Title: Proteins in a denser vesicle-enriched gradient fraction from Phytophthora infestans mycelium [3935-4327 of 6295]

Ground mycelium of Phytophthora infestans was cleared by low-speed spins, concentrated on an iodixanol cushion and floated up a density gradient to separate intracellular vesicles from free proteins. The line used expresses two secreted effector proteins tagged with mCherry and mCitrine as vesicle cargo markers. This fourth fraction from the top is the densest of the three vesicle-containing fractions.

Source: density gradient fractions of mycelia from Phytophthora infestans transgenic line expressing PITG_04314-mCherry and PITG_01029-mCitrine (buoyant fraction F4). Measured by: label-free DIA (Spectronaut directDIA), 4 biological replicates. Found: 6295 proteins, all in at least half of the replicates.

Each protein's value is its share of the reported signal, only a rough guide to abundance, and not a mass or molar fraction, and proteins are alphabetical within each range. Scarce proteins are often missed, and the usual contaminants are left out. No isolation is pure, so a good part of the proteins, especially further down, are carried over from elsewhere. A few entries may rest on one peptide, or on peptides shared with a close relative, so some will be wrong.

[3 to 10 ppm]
PITG_00032 (exonuclease, putative); PITG_00054 (Mitochondrial Protein Translocase (MPT) Family); PITG_00088 (pre-mRNA-splicing factor cwc2, putative); PITG_00140 (chromodomain-helicase-DNA-binding protein, putative); PITG_00176 (presenilin-like protein); PITG_00182 (conserved hypothetical protein); PITG_00192 (conserved hypothetical protein); PITG_00238 (protein-L-isoaspartate(D-aspartate) O-methyltransferase, putative); PITG_00252 (conserved hypothetical protein); PITG_00349 (conserved hypothetical protein); PITG_00369 (conserved hypothetical protein); PITG_00381 (serine protease family S54, putative); PITG_00383 (conserved hypothetical protein); PITG_00398 (conserved hypothetical protein).
PITG_00403 (conserved hypothetical protein); PITG_00411 (adaptin-like protein); PITG_00460 (phosphatidylinositol-4-phosphate-5-kinase (Pi-PIPKD5)); PITG_00468 (conserved hypothetical protein); PITG_00469 (conserved hypothetical protein); PITG_00479 (conserved hypothetical protein); PITG_00556 (conserved hypothetical protein); PITG_00601 (crinkler (CRN) family protein, putative); PITG_00637 (conserved hypothetical protein); PITG_00641 (conserved hypothetical protein); PITG_00647 (conserved hypothetical protein); PITG_00648 (periodic tryptophan protein, putative); PITG_00649 (conserved hypothetical protein); PITG_00658 (conserved hypothetical protein).
PITG_00712 (isoamyl acetate-hydrolyzing esterase, putative); PITG_00733 (aspartyl protease family A22B, putative); PITG_00819 (conserved hypothetical protein); PITG_00854 (conserved hypothetical protein); PITG_00947 (conserved hypothetical protein); PITG_00982 (conserved hypothetical protein); PITG_01102 (conserved hypothetical protein); PITG_01133 (conserved hypothetical protein); PITG_01172 (methionine-R-sulfoxide reductase); PITG_01203 (mitogen-activated protein kinase, putative); PITG_01237 (conserved hypothetical protein); PITG_01243 (conserved hypothetical protein); PITG_01310 (peptidyl-prolyl isomerase FKBP12); PITG_01318 (peptidyl-prolyl cis-trans isomerase, putative).
PITG_01337 (conserved hypothetical protein); PITG_01424 (conserved hypothetical protein); PITG_01437 (mediator of RNA polymerase II transcription subunit, putative); PITG_01446 (conserved hypothetical protein); PITG_01527 (conserved hypothetical protein); PITG_01581 (mitotic spindle checkpoint component mad2); PITG_01673 (conserved hypothetical protein); PITG_01680 (RNA-binding protein PNO1-like protein); PITG_01745 (NEDD4-like ubiquitin ligase, putative); PITG_01750 (RNA polymerase II-associated protein, putative); PITG_01790 (conserved hypothetical protein); PITG_01814 (conserved hypothetical protein); PITG_01878 (conserved hypothetical protein); PITG_01930 (conserved hypothetical protein).
PITG_01937 (myosin-like protein); PITG_02021 (dysferlin-like protein); PITG_02127 (conserved hypothetical protein); PITG_02135 (conserved hypothetical protein); PITG_02202 (conserved hypothetical protein); PITG_02288 (conserved hypothetical protein); PITG_02291 (conserved hypothetical protein); PITG_02329 (peptide-N(4)-(N-acetyl-beta- glucosaminyl)asparagine amidase, putative); PITG_02337 (exonuclease, putative); PITG_02346 (CCR4-NOT transcription complex subunit 7); PITG_02373 (conserved hypothetical protein); PITG_02431 (diphthamide biosynthesis protein, putative); PITG_02448 (conserved hypothetical protein); PITG_02497 (HECT E3 ubiquitin ligase, putative).
PITG_02516 (conserved hypothetical protein); PITG_02531 (conserved hypothetical protein); PITG_02574 (phosphatidylinositol-4-phosphate-5-kinase (Pi-PIPKD10)); PITG_02581 (HECT E3 ubiquitin ligase, putative); PITG_02667 (conserved hypothetical protein); PITG_02718 (conserved hypothetical protein); PITG_02789 (E3 ubiquitin ligase, putative); PITG_02806 (conserved hypothetical protein); PITG_02851 (conserved hypothetical protein); PITG_02977 (conserved hypothetical protein); PITG_02996 (conserved hypothetical protein); PITG_03017 (integrator complex subunit, putative); PITG_03054 (conserved hypothetical protein); PITG_03056 (DNA polymerase I, putative).
PITG_03078 (triosephosphate isomerase); PITG_03102 (septum-promoting GTP-binding protein 1); PITG_03110 (conserved hypothetical protein); PITG_03136 (glycoside hydrolase, putative); PITG_03225 (conserved hypothetical protein); PITG_03260 (conserved hypothetical protein); PITG_03314 (conserved hypothetical protein); PITG_03345 (peptidyl-prolyl cis-trans isomerase E, putative); PITG_03375 (conserved hypothetical protein); PITG_03385 (conserved hypothetical protein); PITG_03415 (cysteine protease family C01A, putative); PITG_03458 (conserved hypothetical protein); PITG_03471 (conserved hypothetical protein); PITG_03506 (conserved hypothetical protein).
PITG_03561 (COP9 signalosome complex subunit 5, putative); PITG_03617 (protein kinase); PITG_03824 (conserved hypothetical protein); PITG_03911 (thioredoxin-like protein); PITG_03929 (conserved hypothetical protein); PITG_03978 (transcription initiation factor TFIID subunit 6, putative); PITG_04391 (conserved hypothetical protein); PITG_04419 (conserved hypothetical protein); PITG_04449 (conserved hypothetical protein); PITG_04479 (conserved hypothetical protein); PITG_04546 (conserved hypothetical protein); PITG_04628 (conserved hypothetical protein); PITG_04700 (transient receptor potential Ca2 channel (TRP-CC) family protein); PITG_04708 (bifunctional folD protein).
PITG_04718 (protein pelota); PITG_04820 (conserved hypothetical protein); PITG_04885 (conserved hypothetical protein); PITG_04905 (conserved hypothetical protein); PITG_04974 (conserved hypothetical protein); PITG_05185 (conserved hypothetical protein); PITG_05339 (elicitor-like transglutaminase M81-like protein); PITG_05377 (methylenetetrahydrofolate reductase, putative); PITG_05411 (conserved hypothetical protein); PITG_05433 (STIP-like protein); PITG_05440 (protease inhibitor Epi6); PITG_05523 (ubiquitin-specific protease, putative); PITG_05541 (dolichyl pyrophosphate Man9GlcNAc2 alpha-1,3-glucosyltransferase, putative); PITG_05565 (conserved hypothetical protein).
PITG_05569 (conserved hypothetical protein); PITG_05594 (O-sialoglycoprotein endopeptidase, putative); PITG_05658 (conserved hypothetical protein); PITG_05674 (peroxisome assembly protein, putative); PITG_05818 (conserved hypothetical protein); PITG_05867 (sister chromatid cohesion protein DCC1, putative); PITG_05888 (conserved hypothetical protein); PITG_06025 (conserved hypothetical protein); PITG_06150 (conserved hypothetical protein); PITG_06223 (protein kinase, putative); PITG_06227 (carbohydrate-binding protein, putative); PITG_06262 (U3 small nucleolar ribonucleoprotein protein IMP3); PITG_06351 (U2 snRNP component IST3); PITG_06409 (conserved hypothetical protein).
PITG_06453 (conserved hypothetical protein); PITG_06589 (conserved hypothetical protein); PITG_06594 (serine/threonine protein phosphatase 2A); PITG_06613 (hypothetical protein); PITG_06614 (conserved hypothetical protein); PITG_06659 (conserved hypothetical protein); PITG_06724 (conserved hypothetical protein); PITG_06755 (acyl-CoA dehydrogenase/oxidase); PITG_06758 (conserved hypothetical protein); PITG_06792 (conserved hypothetical protein); PITG_06816 (conserved hypothetical protein); PITG_06841 (conserved hypothetical protein); PITG_06849 (conserved hypothetical protein); PITG_06945 (conserved hypothetical protein).
PITG_07033 (conserved hypothetical protein); PITG_07042 (conserved hypothetical protein); PITG_07068 (conserved hypothetical protein); PITG_07083 (ubiquitin thioesterase OTU1-like protein); PITG_07139 (conserved hypothetical protein); PITG_07260 (conserved hypothetical protein); PITG_07302 (histone acetyltransferase, putative); PITG_07354 (acylamino-acid-releasing enzyme); PITG_07390 (conserved hypothetical protein); PITG_07399 (DNA replication licensing factor MCM5); PITG_07483 (conserved hypothetical protein); PITG_07562 (folate-Biopterin Transporter (FBT) family); PITG_07730 (conserved hypothetical protein); PITG_07847 (conserved hypothetical protein).
PITG_07890 (conserved hypothetical protein); PITG_07904 (pyrimidine 5'-nucleotidase (UMPH-1)-like protein); PITG_07917 (PLAC8 family protein); PITG_07956 (conserved hypothetical protein); PITG_08127 (hypothetical protein); PITG_08129 (folic acid synthesis protein fol1, putative); PITG_08178 (conserved hypothetical protein); PITG_08207 (conserved hypothetical protein); PITG_08351 (conserved hypothetical protein); PITG_08536 (conserved hypothetical protein); PITG_08672 (conserved hypothetical protein); PITG_08718 (conserved hypothetical protein); PITG_08730 (Voltage-gated Ion Channel (VIC) Superfamily); PITG_08741 (conserved hypothetical protein).
PITG_08754 (conserved hypothetical protein); PITG_08769 (demethylmenaquinone methyltransferase, putative); PITG_08776 (conserved hypothetical protein); PITG_08801 (conserved hypothetical protein); PITG_08873 (conserved hypothetical protein); PITG_09034 (conserved hypothetical protein); PITG_09222 (conserved hypothetical protein); PITG_09244 (conserved hypothetical protein); PITG_09270 (structural maintenance of chromosomes protein 6, putative); PITG_09281 (conserved hypothetical protein); PITG_09324 (crinkler (CRN) family protein); PITG_09523 (Rab32/38 family GTPase, putative); PITG_09524 (conserved hypothetical protein); PITG_09660 (RXLR effector family protein, putative).
PITG_09732 (secreted RxLR effector peptide protein, putative); PITG_09784 (conserved hypothetical protein); PITG_09855 (regulator of chromosome condensation (RCC1)-like protein); PITG_09891 (conserved hypothetical protein); PITG_09988 (conserved hypothetical protein); PITG_09990 (dolichyldiphosphatase, putative); PITG_10009 (hypothetical protein); PITG_10065 (conserved hypothetical protein); PITG_10080 (uroporphyrinogen-III synthase, putative); PITG_10097 (conserved hypothetical protein); PITG_10164 (NAD-dependent histone deacetylase sir2-like protein); PITG_10200 (WD domain-containing protein, putative); PITG_10201 (conserved hypothetical protein); PITG_10254 (ribonuclease, putative).
PITG_10289 (DNA-dependent RNA polymerase, putative); PITG_10423 (conserved hypothetical protein); PITG_10520 (kinesin-like protein); PITG_10763 (lysocardiolipin acyltransferase, putative); PITG_10806 (conserved hypothetical protein); PITG_10890 (proton myo-inositol cotransporter, putative); PITG_10893 (proton myo-inositol cotransporter, putative); PITG_10986 (nuclear transcription factor Y subunit, putative); PITG_11081 (conserved hypothetical protein); PITG_11122 (Amino Acid-Polyamine-Organocation (APC) Family); PITG_11155 (conserved hypothetical protein); PITG_11164 (conserved hypothetical protein); PITG_11182 (conserved hypothetical protein); PITG_11197 (myosin-like protein).
PITG_11252 (heat shock protein 70); PITG_11263 (conserved hypothetical protein); PITG_11431 (ubiquitin-specific protease, putative); PITG_11497 (transcriptional regulator ATRX); PITG_11567 (conserved hypothetical protein); PITG_11573 (serine protease family S33, putative); PITG_11638 (voltage-gated potassium channel subunit beta, putative); PITG_11795 (ATP-dependent RNA helicase SUPV3L1, putative); PITG_11855 (C2 domain-containing protein, putative); PITG_11869 (SUMO-activating enzyme (SAE), putative); PITG_11886 (ubiquitin family protein, putative); PITG_11906 (Proton-dependent Oligopeptide Transporter (POT) Family); PITG_11942 (conserved hypothetical protein); PITG_11980 (conserved hypothetical protein).
PITG_12074 (Crinkler (CRN) family protein); PITG_12239 (conserved hypothetical protein); PITG_12241 (conserved hypothetical protein); PITG_12269 (DIS3-like exonuclease 1, putative); PITG_12275 (conserved hypothetical protein); PITG_12278 (sterol O-acyltransferase, putative); PITG_12316 (conserved hypothetical protein); PITG_12349 (conserved hypothetical protein); PITG_12454 (GTP-binding protein, putative); PITG_12462 (aconitate hydratase, putative); PITG_12471 (S-adenosyl-L-methionine-dependent methyltransferase mraW-like protein); PITG_12550 (conserved hypothetical protein); PITG_12565 (conserved hypothetical protein); PITG_12699 (serine/threonine protein kinase).
PITG_12794 (conserved hypothetical protein); PITG_12837 (N-carbamoylputrescine amidase); PITG_12912 (phosphatidylinositol transfer protein beta isoform); PITG_12983 (synaptic vesicle glycoprotein, putative); PITG_13039 (conserved hypothetical protein); PITG_13079 (peptidylprolyl isomerase domain and WD repeat-containing protein 1); PITG_13102 (fimbrin-like protein); PITG_13133 (myb-like DNA-binding protein, putative); PITG_13258 (Mitochondrial Carrier (MC) Family); PITG_13397 (protein kinase, putative); PITG_13490 (urocanase, putative); PITG_13493 (conserved hypothetical protein); PITG_13550 (secreted RxLR effector peptide protein, putative); PITG_13615 (dimethyladenosine transferase, putative).
PITG_13665 (conserved hypothetical protein); PITG_13679 (conserved hypothetical protein); PITG_13715 (transmembrane protein, putative); PITG_13763 (flavodoxin-like protein); PITG_13841 (conserved hypothetical protein); PITG_13855 (phosphatidic acid phosphatase); PITG_13910 (conserved hypothetical protein); PITG_14009 (pre-mRNA-splicing factor ATP-dependent RNA helicase, putative); PITG_14048 (conserved hypothetical protein); PITG_14137 (histone-lysine N-methyltransferase, putative); PITG_14172 (conserved hypothetical protein); PITG_14221 (conserved hypothetical protein); PITG_14255 (hypothetical protein); PITG_14270 (GPI-anchored leucine-rich lipoprotein).
PITG_14283 (malonyl CoA-acyl carrier protein transacylase, putative); PITG_14416 (conserved hypothetical protein); PITG_14561 (Chloride Channel (ClC) Family); PITG_14586 (5'-AMP-activated protein kinase subunit beta, putative); PITG_14861 (conserved hypothetical protein); PITG_14889 (histone arginine demethylase, putative); PITG_14918 (riboflavin biosynthesis protein ribBA, putative); PITG_14973 (conserved hypothetical protein); PITG_14975 (acetoacetyl-coenzyme A synthetase); PITG_15071 (conserved hypothetical protein); PITG_15089 (ribosomal protein S6 kinase, putative); PITG_15123 (secreted RxLR effector peptide protein, putative); PITG_15137 (hypothetical protein); PITG_15139 (phospholipid-transporting ATPase, putative).
PITG_15142 (secreted RxLR effector peptide protein, putative); PITG_15294 (histidinol dehydrogenase, putative); PITG_15462 (GAF domain-containing protein); PITG_15503 (conserved hypothetical protein); PITG_15606 (exosome complex exonuclease RRP41-like protein); PITG_15672 (conserved hypothetical protein); PITG_15688 (conserved hypothetical protein); PITG_15745 (adhesin-like protein); PITG_15815 (transmembrane protein, putative); PITG_15836 (hypothetical protein); PITG_15870 (conserved hypothetical protein); PITG_15884 (guanylate-binding protein, putative); PITG_15889 (serine protease family S54, putative); PITG_15927 (conserved hypothetical protein).
PITG_16012 (conserved hypothetical protein); PITG_16020 (conserved hypothetical protein); PITG_16038 (conserved hypothetical protein); PITG_16074 (heat shock protein 101); PITG_16103 (Major Facilitator Superfamily (MFS)); PITG_16114 (myb-like DNA-binding protein, putative); PITG_16127 (conserved hypothetical protein); PITG_16138 (exosome complex exonuclease RRP42-like protein); PITG_16206 (conserved hypothetical protein); PITG_16322 (conserved hypothetical protein); PITG_16455 (conserved hypothetical protein); PITG_16584 (Crinkler (CRN) family protein); PITG_16722 (metalloprotease family M67A, putative); PITG_16775 (conserved hypothetical protein).
PITG_16807 (3-hydroxy-3-methylglutaryl-coenzyme A reductase, putative); PITG_16922 (conserved hypothetical protein); PITG_16925 (hypothetical protein); PITG_17028 (conserved hypothetical protein); PITG_17041 (cardiolipin synthetase, putative); PITG_17112 (conserved hypothetical protein); PITG_17155 (RNA 3'-terminal phosphate cyclase, putative); PITG_17166 (conserved hypothetical protein); PITG_17172 (2-dehydro-3-deoxyphosphooctonate aldolase); PITG_17280 (conserved hypothetical protein); PITG_17430 (conserved hypothetical protein); PITG_17524 (crinkler (CRN) family protein, putative); PITG_17602 (conserved hypothetical protein); PITG_17668 (conserved hypothetical protein).
PITG_17767 (conserved hypothetical protein); PITG_17829 (Hypothetical protein); PITG_17882 (regulator of chromosome condensation (RCC1)-like protein); PITG_17978 (conserved hypothetical protein); PITG_18009 (conserved hypothetical protein); PITG_18056 (conserved hypothetical protein); PITG_18080 (phosphoglycerate mutase); PITG_18088 (conserved hypothetical protein); PITG_18113 (DNA-directed RNA polymerase II 36 kDa polypeptide A); PITG_18161 (conserved hypothetical protein); PITG_18165 (conserved hypothetical protein); PITG_18174 (cleavage induced hypothetical protein); PITG_18236 (conserved hypothetical protein); PITG_18245 (conserved hypothetical protein).
PITG_18301 (conserved hypothetical protein); PITG_18303 (aspartyl-tRNA synthetase, putative); PITG_18334 (alcohol dehydrogenase, putative); PITG_18359 (ubiquitin-specific protease, putative); PITG_18518 (translation initiation factor eIF-2B subunit alpha, putative); PITG_18602 (conserved hypothetical protein); PITG_18656 (conserved hypothetical protein); PITG_18696 (replication factor C subunit, putative); PITG_18722 (conserved hypothetical protein); PITG_18727 (DNA-directed RNA polymerase II subunit J); PITG_18748 (conserved hypothetical protein); PITG_18860 (conserved hypothetical protein); PITG_18928 (conserved hypothetical protein); PITG_18975 (conserved hypothetical protein).
PITG_19055 (conserved hypothetical protein); PITG_19110 (conserved hypothetical protein); PITG_19123 (conserved hypothetical protein); PITG_19175 (conserved hypothetical protein); PITG_19362 (myb-like DNA-binding protein, putative); PITG_19450 (cell division protein kinase 2); PITG_19466 (conserved hypothetical protein); PITG_19762 (conserved hypothetical protein); PITG_19849 (protein kinase); PITG_19961 (glyceraldehyde-3-phosphate dehydrogenase); PITG_20197 (histone acetyltransferase, putative); PITG_20200 (vacuolar protein sorting-associated protein, putative); PITG_20204 (conserved hypothetical protein); PITG_20211 (phosphatidylinositol N-acetylglucosaminyltransferase subunit C, putative).
PITG_20780; PITG_20903 (exosome complex exonuclease RRP40, putative); PITG_21011 (14 kDa zinc-binding protein); PITG_21028 (mannosyl-oligosaccharide glucosidase, putative); PITG_21146 (conserved hypothetical protein); PITG_21172 (protein phosphatase 1E, putative); PITG_21257 (conserved hypothetical protein); PITG_21380 (conserved hypothetical protein); PITG_22124 (P-type ATPase (P-ATPase) Superfamily); PITG_22343 (conserved hypothetical protein); PITG_22562 (croquemort-like mating protein, putative); PITG_22687 (HECT E3 ubiquitin ligase, putative); PITG_22716 (M96 mating-specific protein family); PITG_22922 (secreted RxLR effector peptide protein, putative).
PITG_23113 (GPN-loop GTPase 1).